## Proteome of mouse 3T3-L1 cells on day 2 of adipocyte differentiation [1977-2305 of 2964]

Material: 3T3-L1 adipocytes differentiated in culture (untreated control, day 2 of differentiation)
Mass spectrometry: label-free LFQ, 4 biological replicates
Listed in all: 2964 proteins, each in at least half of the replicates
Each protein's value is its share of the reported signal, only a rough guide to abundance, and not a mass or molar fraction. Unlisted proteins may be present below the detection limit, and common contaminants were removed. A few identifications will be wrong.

rank	gene_name	protein_name	share (ppm)	seen_in
1977	Timm8b	Mitochondrial import inner membrane translocase subunit Tim8 B	58	3/4
1978	Anxa8	Annexin A8	57	4/4
1979	Scara5	Scavenger receptor class A member 5	57	4/4
1980	Plrg1	Pleiotropic regulator 1	57	4/4
1981	Naa15	N-alpha-acetyltransferase 15, NatA auxiliary subunit	57	4/4
1982	Ppm1f	Protein phosphatase 1F	57	4/4
1983	Gyg1	Glycogenin-1	57	4/4
1984	Dtx3l	E3 ubiquitin-protein ligase DTX3L	57	4/4
1985	Ggcx	Vitamin K-dependent gamma-carboxylase	57	4/4
1986	Adprs	ADP-ribosylhydrolase ARH3	57	4/4
1987	Fyttd1	UAP56-interacting factor	57	4/4
1988	Gpc4	Glypican-4	57	4/4
1989	Rras2	Ras-related protein R-Ras2	57	4/4
1990	Wbp2	WW domain-binding protein 2	57	4/4
1991	Psmd10	26S proteasome non-ATPase regulatory subunit 10	57	4/4
1992	Cul5	Cullin-5	57	4/4
1993	Tbc1d13	TBC1 domain family member 13	57	4/4
1994	Ptk7	Inactive tyrosine-protein kinase 7	57	4/4
1995	Stx4	Syntaxin-4	57	4/4
1996	Glyr1	Cytokine-like nuclear factor N-PAC	57	4/4
1997	Palm	Paralemmin-1	57	4/4
1998	Sgcd	Delta-sarcoglycan	57	3/4
1999	Pdgfrb	Platelet-derived growth factor receptor beta	57	4/4
2000	Pdhx	Pyruvate dehydrogenase protein X component, mitochondrial	57	4/4
2001	Htra2	Serine protease HTRA2, mitochondrial	57	4/4
2002	Spart	Spartin	56	4/4
2003	Mcu	Calcium uniporter protein, mitochondrial	56	4/4
2004	Mical1	[F-actin]-monooxygenase MICAL1	56	4/4
2005	Mri1	Methylthioribose-1-phosphate isomerase	56	4/4
2006	Ppp5c	Serine/threonine-protein phosphatase 5	56	4/4
2007	Usp4	Ubiquitin carboxyl-terminal hydrolase 4	56	4/4
2008	Purb	Transcriptional regulator protein Pur-beta	56	4/4
2009	Qki	KH domain-containing RNA-binding protein QKI	56	4/4
2010	Wipi2	WD repeat domain phosphoinositide-interacting protein 2	56	4/4
2011	Sec62	Translocation protein SEC62	56	4/4
2012	Pxn	Paxillin	56	4/4
2013	Tbc1d2b	TBC1 domain family member 2B	56	4/4
2014	Hspa1a/Hspa1b	Heat shock 70 kDa protein 1A	56	4/4
2015	Ermp1	Endoplasmic reticulum metallopeptidase 1	56	4/4
2016	Spcs2	Signal peptidase complex subunit 2	55	4/4
2017	Hsbp1	Heat shock factor-binding protein 1	55	4/4
2018	Mia2	Melanoma inhibitory activity protein 2	55	4/4
2019	Chp1	Calcineurin B homologous protein 1	55	4/4
2020	Rpa3	Replication protein A 14 kDa subunit	55	4/4
2021	Rdh11	Retinol dehydrogenase 11	55	4/4
2022	Fip1l1	Pre-mRNA 3'-end-processing factor FIP1	55	4/4
2023	Chmp3	Charged multivesicular body protein 3	55	4/4
2024	Gfm1	Elongation factor G, mitochondrial	55	4/4
2025	Heatr3	HEAT repeat-containing protein 3	55	4/4
2026	Man2a1	Alpha-mannosidase 2	55	4/4
2027	Nfib	Nuclear factor 1 B-type	55	4/4
2028	Fech	Ferrochelatase, mitochondrial	55	4/4
2029	Lmnb2	Lamin-B2	55	4/4
2030	Sumf2	Inactive C-alpha-formylglycine-generating enzyme 2	55	4/4
2031	Ago2	Protein argonaute-2	54	4/4
2032	Cnpy4	Protein canopy homolog 4	54	4/4
2033	Elp1	Elongator complex protein 1	54	4/4
2034	Strn	Striatin	54	4/4
2035	Galnt2	Polypeptide N-acetylgalactosaminyltransferase 2	54	4/4
2036	Ifi35	Interferon-induced 35 kDa protein homolog	54	4/4
2037	Eps15l1	Epidermal growth factor receptor substrate 15-like 1	54	4/4
2038	Dock1	Dedicator of cytokinesis protein 1	54	4/4
2039	Akr1c14	3-alpha-hydroxysteroid dehydrogenase type 1	54	4/4
2040	Ethe1	Persulfide dioxygenase ETHE1, mitochondrial	54	4/4
2041	Rabgef1	Rab5 GDP/GTP exchange factor	54	4/4
2042	Ddx18	ATP-dependent RNA helicase DDX18	54	4/4
2043	Rer1	Protein RER1	54	3/4
2044	L3hypdh	Trans-L-3-hydroxyproline dehydratase	54	4/4
2045	Prpf31	U4/U6 small nuclear ribonucleoprotein Prp31	54	4/4
2046	Scyl1	N-terminal kinase-like protein	54	4/4
2047	Dhx36	ATP-dependent DNA/RNA helicase DHX36	53	4/4
2048	Lgalsl	Galectin-related protein	53	4/4
2049	Rraga/Rragb	Ras-related GTP-binding protein A	53	4/4
2050	Epm2aip1	EPM2A-interacting protein 1	53	4/4
2051	Tsfm	Elongation factor Ts, mitochondrial	53	4/4
2052	Edf1	Endothelial differentiation-related factor 1	53	4/4
2053	Apmap	Adipocyte plasma membrane-associated protein	53	4/4
2054	Ctnnbl1	Beta-catenin-like protein 1	53	4/4
2055	Lsm12	Protein LSM12	53	4/4
2056	Lsm6	U6 snRNA-associated Sm-like protein LSm6	53	4/4
2057	Csad	Cysteine sulfinic acid decarboxylase	53	4/4
2058	Rad21	Double-strand-break repair protein rad21 homolog	53	4/4
2059	Cacna2d1	Voltage-dependent calcium channel subunit alpha-2/delta-1	53	4/4
2060	Acbd3	Golgi resident protein GCP60	53	4/4
2061	Zc3hav1	Zinc finger CCCH-type antiviral protein 1	53	4/4
2062	Jak1	Tyrosine-protein kinase JAK1	53	4/4
2063	Nudt2	Bis(5'-nucleosyl)-tetraphosphatase [asymmetrical]	53	4/4
2064	Znf207	BUB3-interacting and GLEBS motif-containing protein ZNF207	52	4/4
2065	Arhgef25	Rho guanine nucleotide exchange factor 25	52	4/4
2066	Arl6	ADP-ribosylation factor-like protein 6	52	4/4
2067	Dnajb1	DnaJ homolog subfamily B member 1	52	4/4
2068	Mrps7	Small ribosomal subunit protein uS7m	52	4/4
2069	Surf1	Surfeit locus protein 1	52	3/4
2070	Dhrs7b	Dehydrogenase/reductase SDR family member 7B	52	4/4
2071	Cisd2	CDGSH iron-sulfur domain-containing protein 2	52	4/4
2072	Mxra8	Matrix remodeling-associated protein 8	52	4/4
2073	Tmem165	Putative divalent cation/proton antiporter TMEM165	52	4/4
2074	Clip2	CAP-Gly domain-containing linker protein 2	52	4/4
2075	Rap2c/Rap2a	Ras-related protein Rap-2c	52	4/4
2076	Pccb	Propionyl-CoA carboxylase beta chain, mitochondrial	52	4/4
2077	Prkra	Interferon-inducible double-stranded RNA-dependent protein kinase activator A	52	4/4
2078	Klc1	Kinesin light chain 1	52	4/4
2079	Galns	N-acetylgalactosamine-6-sulfatase	52	4/4
2080	Copg2	Coatomer subunit gamma-2	52	4/4
2081	Stx5	Syntaxin-5	52	4/4
2082	Lztfl1	Leucine zipper transcription factor-like protein 1	52	4/4
2083	Erlin1	Erlin-1	51	4/4
2084	Ptgr1	Prostaglandin reductase 1	51	4/4
2085	Nasp	Nuclear autoantigenic sperm protein	51	4/4
2086	Mrpl50	Large ribosomal subunit protein mL50	51	3/4
2087	Crbn	Protein cereblon	51	4/4
2088	Ap1m1	AP-1 complex subunit mu-1	51	4/4
2089	Alg2	Alpha-1,3/1,6-mannosyltransferase ALG2	51	4/4
2090	Nup205	Nucleoporin 205	51	4/4
2091	Mvd	Diphosphomevalonate decarboxylase	51	4/4
2092	Gstz1	Maleylacetoacetate isomerase	51	4/4
2093	Polr2b	DNA-directed RNA polymerase II subunit RPB2	51	4/4
2094	Picalm	Phosphatidylinositol-binding clathrin assembly protein	51	4/4
2095	Fahd1	Oxaloacetate tautomerase FAHD1, mitochondrial	51	4/4
2096	Slk	STE20-like serine/threonine-protein kinase	51	4/4
2097	Usp47	Ubiquitin carboxyl-terminal hydrolase 47	51	4/4
2098	Tcerg1	Transcription elongation regulator 1	51	4/4
2099	Shc1	SHC-transforming protein 1	51	4/4
2100	Atp6ap2	Renin receptor	51	4/4
2101	Gripap1	GRIP1-associated protein 1	50	4/4
2102	Dhodh	Dihydroorotate dehydrogenase (quinone), mitochondrial	50	4/4
2103	Birc6	Dual E2 ubiquitin-conjugating enzyme/E3 ubiquitin-protein ligase BIRC6	50	4/4
2104	Dtymk	Thymidylate kinase	50	4/4
2105	Txlna	Alpha-taxilin	50	4/4
2106	Pakap	PALM2-AKAP2 fusion protein	50	4/4
2107	Fcho2	F-BAR domain only protein 2	50	4/4
2108	Gamt	Guanidinoacetate N-methyltransferase	50	4/4
2109	Hectd4	HECT domain E3 ubiquitin protein ligase 4	50	4/4
2110	Triobp	TRIO and F-actin-binding protein	50	4/4
2111	Dctn3	Dynactin subunit 3	50	4/4
2112	Bop1	Ribosome biogenesis protein BOP1	50	4/4
2113	Tjp1	Tight junction protein 1	50	3/4
2114	Timm9	Mitochondrial import inner membrane translocase subunit Tim9	50	4/4
2115	Elp2	Elongator complex protein 2	50	4/4
2116	Rpl7l1	Large ribosomal subunit protein uL30-like 1	50	4/4
2117	Ndufb6	NADH dehydrogenase [ubiquinone] 1 beta subcomplex subunit 6	50	4/4
2118	Tpbg	Trophoblast glycoprotein	50	4/4
2119	Trappc13	Trafficking protein particle complex subunit 13	50	4/4
2120	Mpi	Mannose-6-phosphate isomerase	50	4/4
2121	Stim1	Stromal interaction molecule 1	50	4/4
2122	Tmed3	Transmembrane emp24 domain-containing protein 3	50	4/4
2123	Crat	Carnitine O-acetyltransferase	50	4/4
2124	Slc25a10	Mitochondrial dicarboxylate carrier	50	4/4
2125	Pxdn	Peroxidasin homolog	50	4/4
2126	Snx27	Sorting nexin-27	50	4/4
2127	Cbr4	3-oxoacyl-[acyl-carrier-protein] reductase	49	4/4
2128	Rbm12	RNA-binding protein 12	49	4/4
2129	Hspa2	Heat shock-related 70 kDa protein 2	49	4/4
2130	Hmbs	Porphobilinogen deaminase	49	4/4
2131	Klhl22	Kelch-like protein 22	49	3/4
2132	Ptgr2	Prostaglandin reductase 2	49	4/4
2133	Nudcd2	NudC domain-containing protein 2	49	4/4
2134	Lama4	Laminin subunit alpha-4	49	4/4
2135	Bak1	Bcl-2 homologous antagonist/killer	49	4/4
2136	Casp6	Caspase-6	49	4/4
2137	Cdk4	Cyclin-dependent kinase 4	49	4/4
2138	Golga4	Golgin subfamily A member 4	49	4/4
2139	Cisd1	CDGSH iron-sulfur domain-containing protein 1	49	4/4
2140	Dag1	Dystroglycan 1	49	4/4
2141	Smc3	Structural maintenance of chromosomes protein 3	49	4/4
2142	Prkab1	5'-AMP-activated protein kinase subunit beta-1	49	4/4
2143	Prxl2a	Peroxiredoxin-like 2A	49	4/4
2144	Nxf1	Nuclear RNA export factor 1	49	4/4
2145	Ano10	Anoctamin-10	49	4/4
2146	Rpa1	Replication protein A 70 kDa DNA-binding subunit	49	4/4
2147	Rab3gap1	Rab3 GTPase-activating protein catalytic subunit	49	4/4
2148	Utp14a	U3 small nucleolar RNA-associated protein 14 homolog A	49	4/4
2149	Pcdhgc3	Protocadherin gamma-C3	49	4/4
2150	Cul7	Cullin-7	49	4/4
2151	Dpm1	Dolichol-phosphate mannosyltransferase subunit 1	49	4/4
2152	Myef2	Myelin expression factor 2	48	4/4
2153	Gbf1	Golgi-specific brefeldin A-resistance guanine nucleotide exchange factor 1	48	4/4
2154	Vps26b	Vacuolar protein sorting-associated protein 26B	48	4/4
2155	Bud31	Protein BUD31 homolog	48	4/4
2156	Ube4b	Ubiquitin conjugation factor E4 B	48	4/4
2157	Tiprl	TIP41-like protein	48	4/4
2158	Plcb3	1-phosphatidylinositol 4,5-bisphosphate phosphodiesterase beta-3	48	4/4
2159	Dis3	Exosome complex exonuclease RRP44	48	4/4
2160	Gulp1	PTB domain-containing engulfment adapter protein 1	48	4/4
2161	Abhd16a	Phosphatidylserine lipase ABHD16A	48	4/4
2162	Polr2c	DNA-directed RNA polymerase II subunit RPB3	48	4/4
2163	Pelp1	Proline-, glutamic acid- and leucine-rich protein 1	48	4/4
2164	Nubp2	Cytosolic Fe-S cluster assembly factor NUBP2	48	4/4
2165	Slc7a6	Y+L amino acid transporter 2	48	4/4
2166	Chchd6	MICOS complex subunit Mic25	48	4/4
2167	Scrib	Protein scribble homolog	48	4/4
2168	Ear3/Ear1	Eosinophil cationic-type ribonuclease 3	48	4/4
2169	Hspbp1	Hsp70-binding protein 1	48	4/4
2170	Vti1b	Vesicle transport through interaction with t-SNAREs homolog 1B	48	4/4
2171	Edc3	Enhancer of mRNA-decapping protein 3	47	3/4
2172	Bnip1	Vesicle transport protein SEC20	47	3/4
2173	Sgsh	Heparan N-sulfatase	47	4/4
2174	Ndufs5	NADH dehydrogenase [ubiquinone] iron-sulfur protein 5	47	4/4
2175	Lipa	Lysosomal acid lipase/cholesteryl ester hydrolase	47	4/4
2176	Prkcd	Protein kinase C delta type	47	4/4
2177	Ndufa5	NADH dehydrogenase [ubiquinone] 1 alpha subcomplex subunit 5	47	4/4
2178	Adam10	Disintegrin and metalloproteinase domain-containing protein 10	47	4/4
2179	Gga1	ADP-ribosylation factor-binding protein GGA1	47	4/4
2180	Lrrc58	Leucine-rich repeat-containing protein 58	47	4/4
2181	Snf8	Vacuolar-sorting protein SNF8	47	4/4
2182	Nsdhl	Sterol-4-alpha-carboxylate 3-dehydrogenase, decarboxylating	47	4/4
2183	Ces2e/Ces2c	Pyrethroid hydrolase Ces2e	47	3/4
2184	Prpf4	U4/U6 small nuclear ribonucleoprotein Prp4	47	4/4
2185	Acp2	Lysosomal acid phosphatase	47	4/4
2186	Mcmbp	Mini-chromosome maintenance complex-binding protein	47	4/4
2187	Tmem87a	Transmembrane protein 87A	47	3/4
2188	Sel1l	Protein sel-1 homolog 1	47	4/4
2189	Lonp2	Lon protease homolog 2, peroxisomal	47	4/4
2190	Snapin	SNARE-associated protein Snapin	47	4/4
2191	Dnajc9	DnaJ homolog subfamily C member 9	47	4/4
2192	Rfc3	Replication factor C subunit 3	47	4/4
2193	Cluh	Clustered mitochondria protein homolog	47	4/4
2194	Ccdc93	Coiled-coil domain-containing protein 93	47	4/4
2195	Ifi207	Interferon activated gene 207	47	4/4
2196	Nadk2	NAD kinase 2, mitochondrial	47	4/4
2197	Suox	Sulfite oxidase, mitochondrial	47	4/4
2198	Nnmt	Nicotinamide N-methyltransferase	47	4/4
2199	Lsm1	U6 snRNA-associated Sm-like protein LSm1	47	4/4
2200	Edil3	EGF-like repeat and discoidin I-like domain-containing protein 3	47	4/4
2201	Dcakd	Dephospho-CoA kinase domain-containing protein	47	4/4
2202	Znrd2	Protein ZNRD2	47	4/4
2203	Ppp3ca/Ppp3cb	Protein phosphatase 3 catalytic subunit alpha	46	4/4
2204	Ptcd3	Small ribosomal subunit protein mS39	46	4/4
2205	Fen1	Flap endonuclease 1	46	4/4
2206	Fndc3b	Fibronectin type III domain-containing protein 3B	46	4/4
2207	Ube2z	Ubiquitin-conjugating enzyme E2 Z	46	4/4
2208	Vps25	Vacuolar protein-sorting-associated protein 25	46	4/4
2209	Ripk1	Receptor-interacting serine/threonine-protein kinase 1	46	4/4
2210	Osmr	Oncostatin-M-specific receptor subunit beta	46	4/4
2211	Emc8	ER membrane protein complex subunit 8	46	4/4
2212	Aqp1	Aquaporin-1	46	4/4
2213	Ephb4	Ephrin type-B receptor 4	46	4/4
2214	Dglucy	D-glutamate cyclase, mitochondrial	46	4/4
2215	Pitpna	Phosphatidylinositol transfer protein alpha isoform	46	4/4
2216	Ppp4r2	Serine/threonine-protein phosphatase 4 regulatory subunit 2	46	4/4
2217	Anapc1	Anaphase-promoting complex subunit 1	46	4/4
2218	Cab39	Calcium-binding protein 39	46	4/4
2219	Farp1	FERM, ARHGEF and pleckstrin domain-containing protein 1	46	4/4
2220	Arhgef1	Rho guanine nucleotide exchange factor 1	46	4/4
2221	Tmtc3	Protein O-mannosyl-transferase TMTC3	46	4/4
2222	Commd9	COMM domain-containing protein 9	45	4/4
2223	Gtf2f1	General transcription factor IIF subunit 1	45	4/4
2224	Naa25	N-alpha-acetyltransferase 25, NatB auxiliary subunit	45	4/4
2225	Ampd2	AMP deaminase 2	45	4/4
2226	Appl1	DCC-interacting protein 13-alpha	45	4/4
2227	Tprkb	EKC/KEOPS complex subunit Tprkb	45	4/4
2228	Vps36	Vacuolar protein-sorting-associated protein 36	45	4/4
2229	Lclat1	Lysocardiolipin acyltransferase 1	45	3/4
2230	Washc4	WASH complex subunit 4	45	4/4
2231	Ube2g2	Ubiquitin-conjugating enzyme E2 G2	45	4/4
2232	Slc29a1	Equilibrative nucleoside transporter 1	45	4/4
2233	Spns1	Protein spinster homolog 1	45	4/4
2234	Pip4k2c	Phosphatidylinositol 5-phosphate 4-kinase type-2 gamma	45	4/4
2235	Cpsf7	Cleavage and polyadenylation specificity factor subunit 7	45	4/4
2236	Ecpas	Proteasome adapter and scaffold protein ECM29	45	4/4
2237	Fxr2	RNA-binding protein FXR2	45	4/4
2238	Smchd1	Structural maintenance of chromosomes flexible hinge domain-containing protein 1	45	4/4
2239	Iah1	Isoamyl acetate-hydrolyzing esterase 1 homolog	45	4/4
2240	Cog5	Conserved oligomeric Golgi complex subunit 5	45	4/4
2241	Yipf3	Protein YIPF3	45	4/4
2242	Psen1	Presenilin-1	45	4/4
2243	Ptk2	Focal adhesion kinase 1	45	4/4
2244	Ppp6c	Serine/threonine-protein phosphatase 6 catalytic subunit	45	4/4
2245	Erap1	Endoplasmic reticulum aminopeptidase 1	45	4/4
2246	Prpf6	Pre-mRNA-processing factor 6	45	4/4
2247	Nat10	RNA cytidine acetyltransferase	45	4/4
2248	Sar1b	Small COPII coat GTPase SAR1B	45	4/4
2249	Nck1	SH2/SH3 adapter protein Nck1	45	4/4
2250	Twf2	Twinfilin-2	44	4/4
2251	Dbn1	Drebrin	44	4/4
2252	Gtf2e1	General transcription factor IIE subunit 1	44	4/4
2253	Clasp1	CLIP-associating protein 1	44	4/4
2254	Dhx29	ATP-dependent RNA helicase DHX29	44	4/4
2255	Ccar2	Cell cycle and apoptosis regulator protein 2	44	4/4
2256	Rap2b	Ras-related protein Rap-2b	44	4/4
2257	Hspa13	Heat shock 70 kDa protein 13	44	4/4
2258	Lancl2	LanC-like protein 2	44	4/4
2259	Nxn	Nucleoredoxin	44	4/4
2260	Prpf3	U4/U6 small nuclear ribonucleoprotein Prp3	44	4/4
2261	Rnf2/Ring1	E3 ubiquitin-protein ligase RING2	44	4/4
2262	Eri1	3'-5' exoribonuclease 1	44	4/4
2263	Stam2	Signal transducing adapter molecule 2	44	4/4
2264	Gpx8	Probable glutathione peroxidase 8	44	4/4
2265	Papss2	Bifunctional 3'-phosphoadenosine 5'-phosphosulfate synthase 2	44	4/4
2266	Bckdhb	2-oxoisovalerate dehydrogenase subunit beta, mitochondrial	44	4/4
2267	Trim32	E3 ubiquitin-protein ligase TRIM32	44	4/4
2268	Exosc7	Exosome complex exonuclease RRP42	44	4/4
2269	Gtpbp4	GTP-binding protein 4	44	4/4
2270	Washc1	WASH complex subunit 1	44	4/4
2271	Naa20	N-alpha-acetyltransferase 20	43	4/4
2272	Tubg1/Tubg2	Tubulin gamma-1 chain	43	4/4
2273	Snx8	Sorting nexin-8	43	4/4
2274	Exoc4	Exocyst complex component 4	43	4/4
2275	Snap47	Synaptosomal-associated protein 47	43	4/4
2276	Ankrd17	Ankyrin repeat domain-containing protein 17	43	4/4
2277	Rabep1	Rab GTPase-binding effector protein 1	43	4/4
2278	Timm17b	Mitochondrial import inner membrane translocase subunit Tim17-B	43	4/4
2279	Map6	Microtubule-associated protein 6	43	4/4
2280	Igbp1	Immunoglobulin-binding protein 1	43	4/4
2281	Rab3il1	Guanine nucleotide exchange factor for Rab-3A	43	4/4
2282	P3h3	Prolyl 3-hydroxylase 3	43	4/4
2283	Pes1	Pescadillo homolog	43	4/4
2284	Pum3	Pumilio homolog 3	43	4/4
2285	Akt1s1	Proline-rich AKT1 substrate 1	43	4/4
2286	Map2k4	Dual specificity mitogen-activated protein kinase kinase 4	43	4/4
2287	Ncoa5	Nuclear receptor coactivator 5	43	4/4
2288	Cbr2	Carbonyl reductase [NADPH] 2	43	4/4
2289	Stxbp3	Syntaxin-binding protein 3	43	4/4
2290	Afg3l2	Mitochondrial inner membrane m-AAA protease component AFG3L2	43	4/4
2291	Psph	Phosphoserine phosphatase	43	4/4
2292	Cltb	Clathrin light chain B	43	4/4
2293	Hpcal1	Hippocalcin-like protein 1	43	4/4
2294	Ppt2	Lysosomal thioesterase PPT2	43	4/4
2295	Tmed1	Transmembrane emp24 domain-containing protein 1	43	4/4
2296	Nup133	Nuclear pore complex protein Nup133	43	4/4
2297	Tom1l2	TOM1-like protein 2	43	4/4
2298	Gcdh	Glutaryl-CoA dehydrogenase, mitochondrial	43	4/4
2299	Pld3	5'-3' exonuclease PLD3	43	4/4
2300	Cask	Peripheral plasma membrane protein CASK	43	4/4
2301	Erlec1	Endoplasmic reticulum lectin 1	43	4/4
2302	Rfc2	Replication factor C subunit 2	43	4/4
2303	Ufsp2	Ufm1-specific protease 2	43	4/4
2304	Gnpda2	Glucosamine-6-phosphate deaminase 2	43	4/4
2305	Rhot1	Mitochondrial Rho GTPase 1	43	4/4